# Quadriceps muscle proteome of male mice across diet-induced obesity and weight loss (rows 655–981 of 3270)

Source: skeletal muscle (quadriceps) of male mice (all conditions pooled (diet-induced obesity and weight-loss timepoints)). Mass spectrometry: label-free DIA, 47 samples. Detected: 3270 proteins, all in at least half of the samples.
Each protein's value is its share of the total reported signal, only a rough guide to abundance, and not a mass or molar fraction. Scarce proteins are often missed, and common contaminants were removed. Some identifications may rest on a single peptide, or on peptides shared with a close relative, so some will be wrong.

Protein-glutamine gamma-glutamyltransferase 2 (Tgm2): 68 ppm; Ig gamma-2A chain C region secreted form (P01864): 68 ppm; Aminoacyl tRNA synthase complex-interacting multifunctional protein 2 (Aimp2): 68 ppm; Amine oxidase [flavin-containing] B (Maob): 68 ppm; Protein FAM162A (Fam162a): 68 ppm; Small ribosomal subunit protein uS10 (Rps20): 68 ppm; Tubulin beta-5 chain (Tubb5): 68 ppm; Cell surface glycoprotein MUC18 (Mcam): 68 ppm; Carbonyl reductase [NADPH] 1 (Cbr1): 67 ppm; Small ribosomal subunit protein eS12 (Rps12): 67 ppm; Atlastin-2 (Atl2): 67 ppm; Myomesin-3 (Myom3): 67 ppm; Leucine-rich repeat-containing protein 20 (Lrrc20): 67 ppm; Myopalladin (Mypn): 67 ppm; Aspartyl aminopeptidase (Dnpep): 67 ppm; Phospholipid hydroperoxide glutathione peroxidase GPX4 (Gpx4): 67 ppm; Small muscular protein (Smpx): 66 ppm; Mast cell carboxypeptidase A (Cpa3): 66 ppm; NEDD8-conjugating enzyme Ubc12 (Ube2m): 66 ppm; Nucleolar protein 3 (Nol3): 66 ppm; Aflatoxin B1 aldehyde reductase member 2 (Akr7a2): 66 ppm; Bifunctional glutamate/proline--tRNA ligase (Eprs1): 66 ppm; Small ribosomal subunit protein eS21 (Rps21): 66 ppm; Pyridoxal phosphate homeostasis protein (Plpbp): 65 ppm; Hydroxyacylglutathione hydrolase, mitochondrial (Hagh): 65 ppm.
NADH-ubiquinone oxidoreductase chain 2 (mt-Nd2): 65 ppm; NSFL1 cofactor p47 (Nsfl1c): 65 ppm; Pyruvate carboxylase, mitochondrial (Pc): 64 ppm; Gamma-2-syntrophin (Sntg2): 64 ppm, detected in 46 of 47; Elongin-B (Elob): 64 ppm; Serine hydroxymethyltransferase, mitochondrial (Shmt2): 64 ppm; 26S proteasome regulatory subunit 4 (Psmc1): 64 ppm; Importin subunit beta-1 (Kpnb1): 64 ppm; Serum paraoxonase/lactonase 3 (Pon3): 64 ppm; Thioredoxin-like protein 1 (Txnl1): 63 ppm; Omega-amidase NIT2 (Nit2): 63 ppm; Vitamin K epoxide reductase complex subunit 1-like protein 1 (Vkorc1l1): 63 ppm; Ras-related protein Rab-2A (Rab2a): 63 ppm; Protein LYRIC (Mtdh): 63 ppm; Elongation factor 1-alpha 1 (Eef1a1): 63 ppm; Apoptosis-inducing factor 1, mitochondrial (Aifm1): 62 ppm; S-phase kinase-associated protein 1 (Skp1): 62 ppm; Proteasome adapter and scaffold protein ECM29 (Ecpas): 62 ppm; Large ribosomal subunit protein eL36 (Rpl36): 62 ppm; Transforming growth factor-beta-induced protein ig-h3 (Tgfbi): 62 ppm; Poly(rC)-binding protein 2 (Pcbp2): 62 ppm; Ornithine aminotransferase, mitochondrial (Oat): 62 ppm; Protein CutA (Cuta): 62 ppm; Heterogeneous nuclear ribonucleoprotein U (Hnrnpu): 62 ppm; Thrombospondin-1 (Thbs1): 62 ppm, detected in 38 of 47.
Succinate--CoA ligase [GDP-forming] subunit beta, mitochondrial (Suclg2): 62 ppm; Aminoacyl tRNA synthase complex-interacting multifunctional protein 1 (Aimp1): 62 ppm; Choline/ethanolaminephosphotransferase 1 (Cept1): 61 ppm; Creatine kinase B-type (Ckb): 61 ppm; Rab GDP dissociation inhibitor alpha (Gdi1): 61 ppm; Succinate dehydrogenase cytochrome b560 subunit, mitochondrial (Sdhc): 61 ppm; Dual specificity mitogen-activated protein kinase kinase 6 (Map2k6): 61 ppm; Cytosolic non-specific dipeptidase (Cndp2): 61 ppm; EH domain-containing protein 1 (Ehd1): 61 ppm; Ras-related protein Rab-11B (Rab11b): 61 ppm; Calumenin (Calu): 61 ppm; Phosphatidylinositol transfer protein alpha isoform (Pitpna): 61 ppm; [Pyruvate dehydrogenase (acetyl-transferring)] kinase isozyme 2, mitochondrial (Pdk2): 60 ppm; ATP-dependent RNA helicase DDX3X (Ddx3x): 60 ppm; Magnesium-dependent phosphatase 1 (Mdp1): 60 ppm; Heat shock 70 kDa protein 4L (Hspa4l): 60 ppm; WD repeat, SAM and U-box domain-containing protein 1 (Wdsub1): 60 ppm; Phosphoglycerate mutase 1 (Pgam1): 60 ppm; Sister chromatid cohesion protein PDS5 homolog A (Pds5a): 60 ppm; Serine protease inhibitor A3N (Serpina3n): 60 ppm; Myozenin-2 (Myoz2): 60 ppm; Spermine synthase (Sms): 60 ppm; Acyl-CoA dehydrogenase family member 10 (Acad10): 59 ppm; Ras suppressor protein 1 (Rsu1): 59 ppm; Eukaryotic translation initiation factor 4 gamma 1 (Eif4g1): 59 ppm.
Alpha-1-antitrypsin 1-4 (Serpina1d): 59 ppm; Peptidyl-prolyl cis-trans isomerase B (Ppib): 59 ppm; Inositol monophosphatase 1 (Impa1): 59 ppm; Cytoplasmic dynein 1 heavy chain 1 (Dync1h1): 59 ppm; Dipeptidyl peptidase 3 (Dpp3): 59 ppm; Mitofusin-2 (Mfn2): 59 ppm; 1,4-alpha-glucan-branching enzyme (Gbe1): 59 ppm; Ras-related protein Rab-7a (Rab7a): 59 ppm; Calcium-binding protein 39 (Cab39): 58 ppm; Ferrochelatase, mitochondrial (Fech): 58 ppm; cAMP-dependent protein kinase type I-alpha regulatory subunit (Prkar1a): 58 ppm; Calsequestrin-2 (Casq2): 58 ppm; Aldehyde dehydrogenase 1A1 (Aldh1a1): 58 ppm; Apolipoprotein A-IV (Apoa4): 58 ppm; Proteasome subunit alpha type-6 (Psma6): 58 ppm; Asparagine--tRNA ligase, cytoplasmic (Nars1): 57 ppm; 26S proteasome non-ATPase regulatory subunit 12 (Psmd12): 57 ppm; Myelin basic protein (Mbp): 57 ppm; Apolipoprotein A-II (Apoa2): 57 ppm, detected in 43 of 47; Methylcrotonoyl-CoA carboxylase subunit alpha, mitochondrial (Mccc1): 57 ppm; Proteasome subunit alpha type-5 (Psma5): 57 ppm; Dolichyl-diphosphooligosaccharide--protein glycosyltransferase 48 kDa subunit (Ddost): 57 ppm; Caveolae-associated protein 2 (Cavin2): 57 ppm; Serine/threonine-protein phosphatase 2A activator (Ptpa): 57 ppm; Elongation factor 1-beta (Eef1b): 56 ppm.
Endothelial differentiation-related factor 1 (Edf1): 56 ppm; Microtubule-associated protein tau (Mapt): 56 ppm; Bifunctional epoxide hydrolase 2 (Ephx2): 56 ppm; T-complex protein 1 subunit zeta (Cct6a): 56 ppm; Proteasome subunit beta type-4 (Psmb4): 56 ppm; Protein kish-A (Tmem167a): 56 ppm; Transgelin (Tagln): 56 ppm; NAD-dependent protein deacetylase sirtuin-3 (Sirt3): 55 ppm; T-complex protein 1 subunit delta (Cct4): 55 ppm; Cytochrome b-c1 complex subunit 6, mitochondrial (Uqcrh): 55 ppm; Small ribosomal subunit protein uS12 (Rps23): 55 ppm; Ras-related protein Rab-18 (Rab18): 55 ppm; T-complex protein 1 subunit eta (Cct7): 55 ppm; MICOS complex subunit Mic27 (Apool): 55 ppm; Large ribosomal subunit protein eL33 (Rpl35a): 55 ppm; Prolyl endopeptidase (Prep): 54 ppm; Glycerol-3-phosphate phosphatase (Pgp): 54 ppm; Voltage-dependent calcium channel subunit alpha-2/delta-2 (Cacna2d2): 54 ppm, detected in 41 of 47; Endoplasmin (Hsp90b1): 54 ppm; Sodium/potassium-transporting ATPase subunit alpha-1 (Atp1a1): 54 ppm; 26S proteasome non-ATPase regulatory subunit 3 (Psmd3): 54 ppm; UDP-glucose:glycoprotein glucosyltransferase 1 (Uggt1): 54 ppm; NADH dehydrogenase [ubiquinone] 1 alpha subcomplex subunit 3 (Ndufa3): 54 ppm; Ferritin light chain 1 (Ftl1): 54 ppm; Tyrosine--tRNA ligase, cytoplasmic (Yars1): 54 ppm.
Regulator of chromosome condensation (Rcc1): 54 ppm; Ubiquitin carboxyl-terminal hydrolase isozyme L3 (Uchl3): 53 ppm; Regulator of microtubule dynamics protein 1 (Rmdn1): 53 ppm; Surfeit locus protein 4 (Surf4): 53 ppm; Lysosome-associated membrane glycoprotein 1 (Lamp1): 53 ppm; Calpain small subunit 1 (Capns1): 53 ppm; 26S proteasome regulatory subunit 8 (Psmc5): 53 ppm; Transgelin-2 (Tagln2): 53 ppm; Propionyl-CoA carboxylase alpha chain, mitochondrial (Pcca): 53 ppm; Nuclear transport factor 2 (Nutf2): 53 ppm; 26S proteasome regulatory subunit 6B (Psmc4): 53 ppm; Lon protease homolog, mitochondrial (Lonp1): 53 ppm; Calcineurin subunit B type 1 (Ppp3r1): 53 ppm; Small ribosomal subunit protein eS27-like (Rps27l): 53 ppm; Ubiquitin-like FUBI-ribosomal protein eS30 fusion protein (Fau): 53 ppm; Myosin-10 (Myh10): 53 ppm; Fibrinogen alpha chain (Fga): 53 ppm; 3-hydroxyacyl-CoA dehydrogenase type-2 (Hsd17b10): 53 ppm; cAMP-dependent protein kinase type II-beta regulatory subunit (Prkar2b): 53 ppm; Coagulation factor XIII A chain (F13a1): 53 ppm; Cullin-5 (Cul5): 52 ppm; 26S proteasome regulatory subunit 10B (Psmc6): 52 ppm; Protein phosphatase 1 regulatory subunit 7 (Ppp1r7): 52 ppm; DnaJ homolog subfamily A member 2 (Dnaja2): 52 ppm; Chymase (Cma1): 52 ppm.
Spectrin beta chain, erythrocytic (Sptb): 52 ppm; Dual specificity mitogen-activated protein kinase kinase 1 (Map2k1): 52 ppm; Lamin-B1 (Lmnb1): 52 ppm; Coenzyme Q-binding protein COQ10 homolog B, mitochondrial (Coq10b): 52 ppm; Acylamino-acid-releasing enzyme (Apeh): 52 ppm; Heat shock protein beta-7 (Hspb7): 51 ppm; High mobility group protein B1 (Hmgb1): 51 ppm; Echinoderm microtubule-associated protein-like 1 (Eml1): 51 ppm; Dual specificity phosphatase 29 (Dusp29): 51 ppm; Nucleolin (Ncl): 51 ppm; Kelch-like protein 31 (Klhl31): 51 ppm; NEDD4-binding protein 1 (N4bp1): 51 ppm; Derlin-1 (Derl1): 51 ppm; Eukaryotic translation initiation factor 1 (Eif1): 51 ppm; Angiopoietin-related protein 2 (Angptl2): 51 ppm; Microsomal glutathione S-transferase 1 (Mgst1): 50 ppm; Eukaryotic translation initiation factor 2 subunit 1 (Eif2s1): 50 ppm; Protein disulfide-isomerase A6 (Pdia6): 50 ppm; Lipoamide acyltransferase component of branched-chain alpha-keto acid dehydrogenase complex, mitochondrial (Dbt): 50 ppm; Calpain-2 catalytic subunit (Capn2): 50 ppm; Alpha-soluble NSF attachment protein (Napa): 50 ppm; Small nuclear ribonucleoprotein E (Snrpe): 50 ppm; Ubiquitin-conjugating enzyme E2 variant 2 (Ube2v2): 50 ppm; 6-phosphofructo-2-kinase/fructose-2,6-bisphosphatase 1 (Pfkfb1): 49 ppm; Cystatin-C (Cst3): 49 ppm.
Eukaryotic translation initiation factor 4B (Eif4b): 49 ppm; Glutaredoxin-1 (Glrx): 49 ppm; Murinoglobulin-1 (Mug1): 49 ppm; Proteasome subunit beta type-6 (Psmb6): 49 ppm; Leukotriene A-4 hydrolase (Lta4h): 49 ppm; Beta-sarcoglycan (Sgcb): 49 ppm; 5'-AMP-activated protein kinase subunit gamma-1 (Prkag1): 49 ppm; Ecto-ADP-ribosyltransferase 3 (Art3): 49 ppm; Citramalyl-CoA lyase, mitochondrial (Clybl): 49 ppm; Cytosolic 5'-nucleotidase 3A (Nt5c3a): 49 ppm; Small ribosomal subunit protein uS17 (Rps11): 49 ppm; Neurofilament light polypeptide (Nefl): 48 ppm; Myosin regulatory light chain 2, ventricular/cardiac muscle isoform (Myl2): 48 ppm; Cytochrome b (Mt-Cyb): 48 ppm; Gamma-sarcoglycan (Sgcg): 48 ppm; Glyoxalase domain-containing protein 4 (Glod4): 48 ppm; Cytosol aminopeptidase (Lap3): 48 ppm; Hepatic leukemia factor (Hlf): 48 ppm; [Pyruvate dehydrogenase [acetyl-transferring]]-phosphatase 1, mitochondrial (Pdp1): 48 ppm; Ubiquitin-like protein NEDD8 (Nedd8): 48 ppm; Ras-related protein Rap-1b (Rap1b): 48 ppm; Ankyrin-3 (Ank3): 48 ppm; Protein phosphatase 1B (Ppm1b): 48 ppm; Bifunctional phosphoribosylaminoimidazole carboxylase/phosphoribosylaminoimidazole succinocarboxamide synthetase (Paics): 47 ppm; Proteasome subunit alpha type-3 (Psma3): 47 ppm.
Kininogen-1 (Kng1): 47 ppm; Eukaryotic translation initiation factor 4E-binding protein 1 (Eif4ebp1): 47 ppm; COP9 signalosome complex subunit 4 (Cops4): 47 ppm; Ras-related C3 botulinum toxin substrate 1 (Rac1): 47 ppm; Malectin (Mlec): 47 ppm; Large ribosomal subunit protein uL5 (Rpl11): 47 ppm; E3 ubiquitin-protein ligase MARCHF5 (Marchf5): 47 ppm; NADH-cytochrome b5 reductase 3 (Cyb5r3): 47 ppm; Ras-related protein Rab-5C (Rab5c): 47 ppm; RNA-binding protein FXR2 (Fxr2): 47 ppm; Apoptosis-stimulating of p53 protein 1 (Ppp1r13b): 46 ppm, detected in 46 of 47; 26S proteasome non-ATPase regulatory subunit 1 (Psmd1): 46 ppm; Proteasome subunit beta type-5 (Psmb5): 46 ppm; COP9 signalosome complex subunit 2 (Cops2): 46 ppm; Alpha-2-HS-glycoprotein (Ahsg): 46 ppm; Eukaryotic initiation factor 4A-II (Eif4a2): 46 ppm; Dolichyl-diphosphooligosaccharide--protein glycosyltransferase subunit 2 (Rpn2): 46 ppm; Large ribosomal subunit protein eL19 (Rpl19): 46 ppm; Glutaredoxin-related protein 5, mitochondrial (Glrx5): 46 ppm, detected in 45 of 47; NAD(P)H-hydrate epimerase (Naxe): 46 ppm; Serine/threonine-protein phosphatase 2A 65 kDa regulatory subunit A beta isoform (Ppp2r1b): 46 ppm; Heat shock protein HSP 90-alpha (Hsp90aa1): 46 ppm; Proteasome subunit alpha type-4 (Psma4): 46 ppm; Mitochondrial pyruvate carrier 1 (Mpc1): 45 ppm; 6-phosphogluconolactonase (Pgls): 45 ppm.
Cytochrome c oxidase subunit 3 (mt-Co3): 45 ppm; Aldo-keto reductase family 1 member B7 (Akr1b7): 45 ppm; Endoplasmic reticulum transmembrane helix translocase (Atp13a1): 45 ppm; (3R)-3-hydroxyacyl-CoA dehydrogenase (Hsd17b8): 45 ppm; ATPase GET3 (Get3): 45 ppm; Peroxiredoxin-like 2A (Prxl2a): 44 ppm; Ribosyldihydronicotinamide dehydrogenase [quinone] (Nqo2): 44 ppm; Large ribosomal subunit protein uL2 (Rpl8): 44 ppm; Dual specificity mitogen-activated protein kinase kinase 2 (Map2k2): 44 ppm; Actin-related protein 2 (Actr2): 44 ppm; Acyl-coenzyme A thioesterase 2, mitochondrial (Acot2): 44 ppm; Synaptic vesicle membrane protein VAT-1 homolog (Vat1): 44 ppm; Glutathione peroxidase 1 (Gpx1): 44 ppm; Peptidyl-prolyl cis-trans isomerase D (Ppid): 44 ppm; Myosin-9 (Myh9): 44 ppm; COP9 signalosome complex subunit 1 (Gps1): 44 ppm; Small ribosomal subunit protein eS17 (Rps17): 44 ppm; Ras-related protein Rab-1B (Rab1b): 43 ppm; Small ubiquitin-related modifier 2 (Sumo2): 43 ppm; Vesicle-trafficking protein SEC22b (Sec22b): 43 ppm; Thioredoxin domain-containing protein 17 (Txndc17): 43 ppm; EH domain-containing protein 4 (Ehd4): 43 ppm; Immunoglobulin heavy constant gamma 2B (Ighg2b): 43 ppm, detected in 46 of 47; Large ribosomal subunit protein eL21 (Rpl21): 43 ppm; Histone H2A.Z (H2az1/H2az2): 43 ppm.
Polyadenylate-binding protein 1 (Pabpc1): 43 ppm; Importin subunit alpha-4 (Kpna3): 43 ppm; Methylcrotonoyl-CoA carboxylase beta chain, mitochondrial (Mccc2): 43 ppm; CDGSH iron-sulfur domain-containing protein 2 (Cisd2): 43 ppm; Hypoxia up-regulated protein 1 (Hyou1): 43 ppm; Actin, cytoplasmic 1 (Actb): 43 ppm; Protein S100-A10 (S100a10): 43 ppm; Transcription factor A, mitochondrial (Tfam): 42 ppm; Importin-5 (Ipo5): 42 ppm; Haloacid dehalogenase-like hydrolase domain-containing protein 2 (Hdhd2): 42 ppm; Heterogeneous nuclear ribonucleoprotein Q (Syncrip): 42 ppm; T-complex protein 1 subunit epsilon (Cct5): 42 ppm; Integrin beta-1 (Itgb1): 42 ppm; Large ribosomal subunit protein eL39 (Rpl39): 42 ppm; Phosphatidylserine lipase ABHD16A (Abhd16a): 42 ppm; Actin-related protein 2/3 complex subunit 4 (Arpc4): 42 ppm; UV excision repair protein RAD23 homolog B (Rad23b): 42 ppm; Valine--tRNA ligase (Vars1): 42 ppm; Spliceosome RNA helicase Ddx39b (Ddx39b): 42 ppm; 6-phosphogluconate dehydrogenase, decarboxylating (Pgd): 42 ppm; Trimeric intracellular cation channel type B (Tmem38b): 41 ppm; NADPH-dependent 3-demethoxyubiquinone 3-hydroxylase, mitochondrial (Coq7): 41 ppm; S-adenosylmethionine synthase isoform type-2 (Mat2a): 41 ppm; Dynein axonemal heavy chain 12 (Dnah12): 41 ppm, detected in 45 of 47; T-complex protein 1 subunit beta (Cct2): 41 ppm.
Septin-7 (Septin7): 41 ppm; Tryptophan--tRNA ligase, cytoplasmic (Wars1): 41 ppm; Alanine--tRNA ligase, cytoplasmic (Aars1): 41 ppm; Aquaporin-1 (Aqp1): 41 ppm; Laforin (Epm2a): 41 ppm; Fatty acid CoA ligase Acsl3 (Acsl3): 41 ppm; AP-2 complex subunit mu (Ap2m1): 41 ppm; Platelet-activating factor acetylhydrolase IB subunit alpha2 (Pafah1b2): 41 ppm; Serpin B6 (Serpinb6): 41 ppm; Delta(3,5)-Delta(2,4)-dienoyl-CoA isomerase, mitochondrial (Ech1): 40 ppm; Lamina-associated polypeptide 2, isoforms beta/delta/epsilon/gamma (Tmpo): 40 ppm; Saccharopine dehydrogenase-like oxidoreductase (Sccpdh): 40 ppm; Alpha-centractin (Actr1a): 40 ppm; C-1-tetrahydrofolate synthase, cytoplasmic (Mthfd1): 40 ppm; Phosphomannomutase 2 (Pmm2): 40 ppm; Transmembrane emp24 domain-containing protein 10 (Tmed10): 40 ppm; Histidine--tRNA ligase, cytoplasmic (Hars1): 40 ppm; Hematopoietic progenitor cell antigen CD34 (Cd34): 40 ppm; Xanthine dehydrogenase/oxidase (Xdh): 40 ppm; 26S proteasome non-ATPase regulatory subunit 11 (Psmd11): 40 ppm; Large ribosomal subunit protein bL12m (Mrpl12): 40 ppm; Delta-sarcoglycan (Sgcd): 40 ppm; Dystroglycan 1 (Dag1): 40 ppm; Sodium channel regulatory subunit beta-4 (Scn4b): 40 ppm; Biliverdin reductase A (Blvra): 40 ppm.
Prenylcysteine oxidase 1 (Pcyox1): 40 ppm; Moesin (Msn): 40 ppm; Carbonyl reductase [NADPH] 2 (Cbr2): 40 ppm; RNA-binding protein Musashi homolog 2 (Msi2): 40 ppm; Proteasome subunit beta type-3 (Psmb3): 40 ppm; Isochorismatase domain-containing protein 1 (Isoc1): 40 ppm; Bleomycin hydrolase (Blmh): 40 ppm; Stromal cell-derived factor 2 (Sdf2): 39 ppm; Mitochondrial proton/calcium exchanger protein (Letm1): 39 ppm; Myosin-11 (Myh11): 39 ppm; Aldo-keto reductase family 1 member A1 (Akr1a1): 39 ppm; Gephyrin (Gphn): 39 ppm; Thiosulfate sulfurtransferase (Tst): 39 ppm; Replication factor C subunit 2 (Rfc2): 39 ppm; Guanine nucleotide-binding protein G(I)/G(S)/G(O) subunit gamma-12 (Gng12): 39 ppm; Transmembrane emp24 domain-containing protein 9 (Tmed9): 39 ppm; Glutathione reductase, mitochondrial (Gsr): 39 ppm; Pregnancy zone protein (Pzp): 39 ppm; Catechol O-methyltransferase (Comt): 39 ppm; Tetraspanin-8 (Tspan8): 39 ppm; Glutamine--tRNA ligase (Qars1): 39 ppm; Transaldolase (Taldo1): 38 ppm; Cysteine-rich protein 2 (Crip2): 38 ppm; Heat shock protein beta-3 (Hspb3): 38 ppm; Dihydropyrimidinase-related protein 2 (Dpysl2): 38 ppm.
Serine/threonine-protein kinase SBK2 (Sbk2): 38 ppm; 3-mercaptopyruvate sulfurtransferase (Mpst): 38 ppm.